== Protein composition of adult mouse brain synaptoneurosomes [1-163 of 4260] ==

Synaptoneurosomes are sealed fragments of synapses, holding both the presynaptic terminal and the attached postsynaptic spine, made by gentle homogenisation and filtration of brain tissue. They came from adult male mice, both wild-type and Fmr1 knockouts, which model fragile X syndrome. Some were frozen straight after isolation and others were first briefly stimulated with NMDA and glutamate to activate NMDA-type glutamate receptors. Here all of these samples are pooled to describe what the preparation contains overall.

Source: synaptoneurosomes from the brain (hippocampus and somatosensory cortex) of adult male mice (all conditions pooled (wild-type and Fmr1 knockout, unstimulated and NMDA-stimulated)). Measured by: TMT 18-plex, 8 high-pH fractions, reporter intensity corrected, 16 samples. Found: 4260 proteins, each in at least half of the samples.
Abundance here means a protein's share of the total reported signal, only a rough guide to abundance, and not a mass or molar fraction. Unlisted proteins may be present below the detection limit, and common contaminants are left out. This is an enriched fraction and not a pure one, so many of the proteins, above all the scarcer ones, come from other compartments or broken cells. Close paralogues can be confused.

1. Sptan1 Spectrin alpha chain, non-erythrocytic 1; 1.3%, annotated in: cytoplasm and cytoskeleton
2. Atp1a3 Sodium/potassium-transporting ATPase subunit alpha-3; 1.3%, annotated in: cell membrane
3. Tubb4b Tubulin beta-4B chain; 0.9%, annotated in: cytoplasm and cytoskeleton
4. Sptbn1 Spectrin beta chain, non-erythrocytic 1; 0.85%, annotated in: cytoplasm and cytoskeleton
5. Actb Actin, cytoplasmic 1; 0.82%, annotated in: cytoplasm and cytoskeleton
6. Cltc Clathrin heavy chain 1; 0.8%, annotated in: cytoplasmic vesicle membrane and membrane
7. Tuba1a/Tuba3a Tubulin alpha-1A chain; 0.62%, annotated in: cytoplasm and cytoskeleton
8. Hspa8 Heat shock cognate 71 kDa protein; 0.56%, annotated in: cytoplasm and melanosome
9. Dnm1 Dynamin-1; 0.55%
10. Dpysl2 Dihydropyrimidinase-related protein 2; 0.53%, annotated in: cytoplasm and cytosol
11. Atp5f1b ATP synthase F(1) complex catalytic subunit beta, mitochondrial; 0.52%, annotated in: mitochondrion
12. Stxbp1 Syntaxin-binding protein 1; 0.5%, annotated in: cytoplasm and cytosol
13. Pkm Pyruvate kinase PKM; 0.5%, annotated in: cytoplasm and nucleus
14. Cnp 2',3'-cyclic-nucleotide 3'-phosphodiesterase; 0.47%, annotated in: membrane and melanosome
15. Dync1h1 Cytoplasmic dynein 1 heavy chain 1; 0.47%, annotated in: cytoplasm and cytoskeleton
16. Gapdh Glyceraldehyde-3-phosphate dehydrogenase; 0.46%, annotated in: cytoplasm and cytosol
17. Calm3/Calm2/Calm1 Calmodulin-3; 0.45%, annotated in: cytoplasm and cytoskeleton
18. Atp5f1a ATP synthase F(1) complex subunit alpha, mitochondrial; 0.43%, annotated in: mitochondrion and cell membrane
19. Syn1 Synapsin-1; 0.42%, annotated in: synapse and Golgi
20. Nsf Vesicle-fusing ATPase; 0.41%, annotated in: cytoplasm
21. Ank2 Ankyrin 2, brain; 0.41%
22. Bsn Protein bassoon; 0.4%, annotated in: cytoplasm and presynaptic active zone
23. Aldoa Fructose-bisphosphate aldolase A; 0.39%, annotated in: cytoplasm and myofibril
24. Aco2 Aconitate hydratase, mitochondrial; 0.37%, annotated in: mitochondrion
25. Ckb Creatine kinase B-type; 0.36%, annotated in: cytoplasm and cytosol
26. Hk1 Hexokinase-1; 0.35%, annotated in: mitochondrion and cytoplasm
27. Eno1 Alpha-enolase; 0.35%, annotated in: cytoplasm and cell membrane
28. Got2 Aspartate aminotransferase, mitochondrial; 0.35%, annotated in: mitochondrion and cell membrane
29. Plec Plectin; 0.34%, annotated in: cytoplasm and cytoskeleton
30. Atp2b2 Plasma membrane calcium-transporting ATPase 2; 0.34%, annotated in: cell membrane and apical cell membrane
31. Slc25a4 ADP/ATP translocase 1; 0.33%, annotated in: mitochondrion and membrane
32. Sptbn2 Spectrin beta chain; 0.33%
33. Mbp Myelin basic protein; 0.32%, annotated in: myelin membrane and cytoplasm
34. Atp6v1a V-type proton ATPase catalytic subunit A; 0.31%, annotated in: cytoplasm and cytosol
35. Vdac1 Non-selective voltage-gated ion channel VDAC1; 0.3%, annotated in: mitochondrion and cell membrane
36. Atp6v1b2 V-type proton ATPase subunit B, brain isoform; 0.3%, annotated in: apical cell membrane and melanosome
37. Syt1 Synaptotagmin-1; 0.29%, annotated in: cytoplasmic vesicle and secretory vesicle membrane
38. Slc1a2 Excitatory amino acid transporter 2; 0.29%, annotated in: cell membrane
39. Atp1a1 Sodium/potassium-transporting ATPase subunit alpha-1; 0.29%, annotated in: cell membrane and basolateral cell membrane
40. Septin7 Septin; 0.29%
41. Syngap1 Ras/Rap GTPase-activating protein SynGAP; 0.28%, annotated in: membrane and synapse
42. Camk2a Calcium/calmodulin-dependent protein kinase type II subunit alpha; 0.28%, annotated in: cytoplasm and synapse
43. Tubb2b Tubulin beta-2B chain; 0.28%, annotated in: cytoplasm and cytoskeleton
44. Myo5a Unconventional myosin-Va; 0.28%
45. Hspd1 60 kDa heat shock protein, mitochondrial; 0.27%, annotated in: mitochondrion
46. Atp1b1 Sodium/potassium-transporting ATPase subunit beta-1; 0.27%, annotated in: cell membrane and apical cell membrane
47. Ywhaz 14-3-3 protein zeta/delta; 0.27%, annotated in: cytoplasm and melanosome
48. Ywhae 14-3-3 protein epsilon; 0.26%, annotated in: nucleus and cytoplasm
49. Gnao1 Guanine nucleotide-binding protein G(o) subunit alpha; 0.26%, annotated in: cell membrane and membrane
50. Atp1a2 Sodium/potassium-transporting ATPase subunit alpha-2; 0.26%, annotated in: membrane and cell membrane
51. Actn1 F-actin cross-linking protein; 0.26%
52. Pclo Protein piccolo; 0.26%, annotated in: presynaptic active zone
53. Map6 Microtubule-associated protein 6; 0.25%, annotated in: cytoplasm and cytoskeleton
54. Glul Glutamine synthetase; 0.25%, annotated in: cytoplasm and cytosol
55. Hsp90aa1 Heat shock protein HSP 90-alpha; 0.25%, annotated in: nucleus and cytoplasm
56. Nefm Neurofilament medium polypeptide; 0.25%, annotated in: cytoplasm and cytoskeleton
57. Ppia Peptidyl-prolyl cis-trans isomerase A; 0.24%, annotated in: cytoplasm and secreted
58. Myh10 Myosin-10; 0.23%, annotated in: cell projection and lamellipodium
59. Pgk1 Phosphoglycerate kinase 1; 0.23%, annotated in: cytoplasm and cytosol
60. Mdh2 Malate dehydrogenase, mitochondrial; 0.23%, annotated in: mitochondrion
61. Glud1 Glutamate dehydrogenase 1, mitochondrial; 0.23%, annotated in: mitochondrion and endoplasmic reticulum
62. Ap2a1 AP-2 complex subunit alpha-1; 0.22%, annotated in: cell membrane and membrane
63. Pgam1 Phosphoglycerate mutase 1; 0.22%
64. Gnb1 Guanine nucleotide-binding protein G(I)/G(S)/G(T) subunit beta-1; 0.22%
65. Cntn1 Contactin-1; 0.22%, annotated in: cell membrane
66. Atp2b1 Plasma membrane calcium-transporting ATPase 1; 0.21%, annotated in: cell membrane and basolateral cell membrane
67. Atp6v0a1 V-type proton ATPase 116 kDa subunit a 1; 0.21%, annotated in: cytoplasmic vesicle and clathrin-coated vesicle membrane
68. Epb41l3 Band 4.1-like protein 3; 0.21%, annotated in: cytoplasm and cytoskeleton
69. Ap2b1 AP-2 complex subunit beta; 0.21%, annotated in: cell membrane and membrane
70. Ncam1 Neural cell adhesion molecule 1; 0.21%
71. Map2 Microtubule-associated protein 2; 0.2%, annotated in: cytoplasm and cytoskeleton
72. Dmxl2 DmX-like protein 2; 0.2%, annotated in: cytoplasmic vesicle and secretory vesicle
73. Hba Hemoglobin subunit alpha; 0.19%
74. Srcin1 SRC kinase signaling inhibitor 1; 0.19%, annotated in: cytoplasm and cytoskeleton
75. Ppp3r1 Calcineurin subunit B type 1; 0.19%, annotated in: cytoplasm and cytosol
76. Gpi Glucose-6-phosphate isomerase; 0.19%, annotated in: cytoplasm and secreted
77. Syn2 Synapsin-2; 0.19%, annotated in: synapse
78. Slc25a12 Electrogenic aspartate/glutamate antiporter SLC25A12, mitochondrial; 0.18%, annotated in: mitochondrion
79. Atp2a2 Sarcoplasmic/endoplasmic reticulum calcium ATPase 2; 0.18%, annotated in: endoplasmic reticulum and sarcoplasmic reticulum membrane
80. Pacsin1 Protein kinase C and casein kinase substrate in neurons protein 1; 0.18%, annotated in: cytoplasm and cell projection
81. Plp1 Myelin proteolipid protein; 0.18%, annotated in: cell membrane and myelin membrane
82. Snap91 Clathrin coat assembly protein AP180; 0.18%, annotated in: cell membrane and membrane
83. Stx1b Syntaxin-1B; 0.18%, annotated in: membrane
84. Macf1 Microtubule-actin cross-linking factor 1, isoforms 1/2/3/4; 0.17%, annotated in: cytoplasm and cytoskeleton
85. Uchl1 Ubiquitin carboxyl-terminal hydrolase isozyme L1; 0.17%, annotated in: cytoplasm and endoplasmic reticulum
86. Camk2b Calcium/calmodulin-dependent protein kinase type II subunit beta; 0.17%, annotated in: cytoplasm and cytoskeleton
87. Aldoc Fructose-bisphosphate aldolase C; 0.17%
88. Vsnl1 Visinin-like protein 1; 0.17%
89. Eno2 Gamma-enolase; 0.17%, annotated in: cytoplasm and cell membrane
90. Hsp90ab1 Heat shock protein HSP 90-beta; 0.17%, annotated in: cytoplasm and melanosome
91. Slc25a3 Solute carrier family 25 member 3; 0.16%, annotated in: mitochondrion
92. Gdi1 Rab GDP dissociation inhibitor alpha; 0.16%, annotated in: cytoplasm and Golgi
93. Cadps Calcium-dependent secretion activator 1; 0.16%, annotated in: synapse and cytoplasmic vesicle
94. Dlg2 Disks large homolog 2; 0.16%, annotated in: cell membrane and postsynaptic density
95. Abat 4-aminobutyrate aminotransferase, mitochondrial; 0.16%, annotated in: mitochondrion
96. Idh3b Isocitrate dehydrogenase; 0.16%
97. Plcb1 1-phosphatidylinositol 4,5-bisphosphate phosphodiesterase beta-1; 0.16%, annotated in: nucleus and cytoplasm
98. Ap2a2 AP-2 complex subunit alpha-2; 0.16%, annotated in: cell membrane and membrane
99. Mdh1 Malate dehydrogenase, cytoplasmic; 0.16%, annotated in: cytoplasm and cytosol
100. Atp6v1e1 V-type proton ATPase subunit E 1; 0.16%, annotated in: apical cell membrane and cytoplasmic vesicle
101. Vcp Transitional endoplasmic reticulum ATPase; 0.15%, annotated in: cytoplasm and cytosol
102. Ndufs1 NADH-ubiquinone oxidoreductase 75 kDa subunit, mitochondrial; 0.15%, annotated in: mitochondrion
103. Snap25 Synaptosomal-associated protein 25; 0.15%, annotated in: cytoplasm and perinuclear region
104. Map1b Microtubule-associated protein 1B; 0.15%, annotated in: cytoplasm and cytoskeleton
105. Tpi1 Triosephosphate isomerase; 0.15%, annotated in: cytoplasm
106. Immt MICOS complex subunit Mic60; 0.15%, annotated in: mitochondrion
107. Hspa9 Stress-70 protein, mitochondrial; 0.15%, annotated in: mitochondrion and nucleus
108. Napb Beta-soluble NSF attachment protein; 0.15%, annotated in: membrane
109. Hspa4l Heat shock 70 kDa protein 4L; 0.15%, annotated in: cytoplasm and nucleus
110. Idh3a Isocitrate dehydrogenase [NAD] subunit alpha, mitochondrial; 0.15%, annotated in: mitochondrion
111. Ina Alpha-internexin; 0.15%
112. Gls Glutaminase kidney isoform, mitochondrial; 0.14%, annotated in: mitochondrion and cytoplasm
113. Map1a Microtubule-associated protein 1A; 0.14%, annotated in: cytoplasm and cytoskeleton
114. Nptn Neuroplastin; 0.14%, annotated in: cell membrane and postsynaptic density
115. Got1 Aspartate aminotransferase, cytoplasmic; 0.14%, annotated in: cytoplasm
116. Stip1 Stress-induced-phosphoprotein 1; 0.14%, annotated in: cytoplasm and nucleus
117. Ogdh 2-oxoglutarate dehydrogenase complex component E1; 0.14%, annotated in: mitochondrion and nucleus
118. Uqcrc2 Cytochrome b-c1 complex subunit 2, mitochondrial; 0.14%, annotated in: mitochondrion
119. Pdia3 Protein disulfide-isomerase A3; 0.14%, annotated in: endoplasmic reticulum and melanosome
120. Septin11 Septin-11; 0.14%, annotated in: cytoplasm and cytoskeleton
121. Wdr1 WD repeat-containing protein 1; 0.14%, annotated in: cytoplasm and cytoskeleton
122. Prkcg Protein kinase C gamma type; 0.14%, annotated in: cytoplasm and perinuclear region
123. Hspa4 Heat shock 70 kDa protein 4; 0.14%, annotated in: cytoplasm
124. Stx1a Syntaxin-1A; 0.14%, annotated in: cytoplasmic vesicle and secretory vesicle
125. Gpd2 Glycerol-3-phosphate dehydrogenase, mitochondrial; 0.14%, annotated in: mitochondrion
126. Ldhb L-lactate dehydrogenase B chain; 0.14%, annotated in: cytoplasm and mitochondrion
127. Ppp2r1a Serine/threonine-protein phosphatase 2A 65 kDa regulatory subunit A alpha isoform; 0.14%, annotated in: cytoplasm and nucleus
128. Ckmt1 Creatine kinase U-type, mitochondrial; 0.14%, annotated in: mitochondrion
129. Sh3gl2 Endophilin-A1; 0.14%, annotated in: cytoplasm and membrane
130. Atp5pd ATP synthase peripheral stalk subunit d, mitochondrial; 0.14%, annotated in: mitochondrion
131. Nckap1 Nck-associated protein 1; 0.14%, annotated in: cell membrane and cell projection
132. Cox4i1 Cytochrome c oxidase subunit 4 isoform 1, mitochondrial; 0.13%, annotated in: mitochondrion
133. Mapt Microtubule-associated protein tau; 0.13%, annotated in: cytoplasm and cytosol
134. Uqcrc1 Cytochrome b-c1 complex subunit 1, mitochondrial; 0.13%, annotated in: mitochondrion
135. Uba1 Ubiquitin-like modifier-activating enzyme 1; 0.13%, annotated in: cytoplasm and mitochondrion
136. Cfl1 Cofilin-1; 0.13%, annotated in: nucleus and cytoplasm
137. Gfap Glial fibrillary acidic protein; 0.13%, annotated in: cytoplasm
138. Anxa6 Annexin A6; 0.13%, annotated in: cytoplasm and melanosome
139. Crmp1 Dihydropyrimidinase-related protein 1; 0.13%
140. H4c1 Histone H4; 0.13%, annotated in: nucleus and chromosome
141. Synpo Synaptopodin; 0.13%, annotated in: cytoplasm and cytoskeleton
142. Nefl Neurofilament light polypeptide; 0.13%, annotated in: cell projection and axon
143. Bin1 Myc box-dependent-interacting protein 1; 0.13%, annotated in: nucleus and cytoplasm
144. Hspa5 Endoplasmic reticulum chaperone BiP; 0.13%, annotated in: endoplasmic reticulum and melanosome
145. Rph3a Rabphilin-3A; 0.13%, annotated in: cytoplasmic vesicle and secretory vesicle
146. Oxr1 Oxidation resistance protein 1; 0.13%, annotated in: mitochondrion and nucleus
147. Cox5a Cytochrome c oxidase subunit 5A, mitochondrial; 0.13%, annotated in: mitochondrion
148. Atp6v1c1 V-type proton ATPase subunit C 1; 0.13%, annotated in: cytoplasmic vesicle and secretory vesicle
149. Eef2 Elongation factor 2; 0.13%, annotated in: cytoplasm and nucleus
150. Hpcal4 Hippocalcin-like protein 4; 0.13%
151. H2bc4/H2bc9/H2bc7/… Histone H2B type 1-C/E/G; 0.13%, annotated in: nucleus and chromosome
152. Rtn3 Reticulon-3; 0.13%, annotated in: endoplasmic reticulum and Golgi
153. Pdha1 Pyruvate dehydrogenase E1 component subunit alpha, somatic form, mitochondrial; 0.12%, annotated in: mitochondrion
154. Fasn Fatty acid synthase; 0.12%, annotated in: cytoplasm and melanosome
155. Ap2m1 AP-2 complex subunit mu; 0.12%, annotated in: cell membrane and membrane
156. Cand1 Cullin-associated NEDD8-dissociated protein 1; 0.12%, annotated in: cytoplasm and nucleus
157. Erc2 ELKS/RAB6-interacting/CAST family member 2; 0.12%
158. Pygb Glycogen phosphorylase, brain form; 0.12%
159. Cs Citrate synthase, mitochondrial; 0.12%, annotated in: mitochondrion
160. Actn4 Alpha-actinin-4; 0.12%, annotated in: nucleus and cytoplasm
161. Synj1 Synaptojanin-1; 0.12%, annotated in: cytoplasm and perinuclear region
162. Gstp1/Gstp2 Glutathione S-transferase P 1; 0.12%, annotated in: cytoplasm and mitochondrion
163. Epb41l1 Band 4.1-like protein 1; 0.12%, annotated in: cytoplasm and cytoskeleton

Synaptic machinery dominates the top of the list: vesicle-cycle proteins such as dynamin-1, clathrin, synapsin-1, Munc18-1 (Stxbp1), NSF and synaptotagmin-1, the active-zone scaffold bassoon, and postsynaptic SynGAP and CaMKII alpha. They sit alongside the neuronal Na+/K+-ATPase alpha-3, spectrin cytoskeleton and mitochondrial ATP synthase, since synaptic terminals are rich in mitochondria. Myelin proteins (CNP, myelin basic protein) and the astrocytic glutamate transporter EAAT2 also rank high, showing that this crude fraction carries glial membranes. The 16 samples come from only 8 mice, each giving one unstimulated and one NMDA-stimulated aliquot.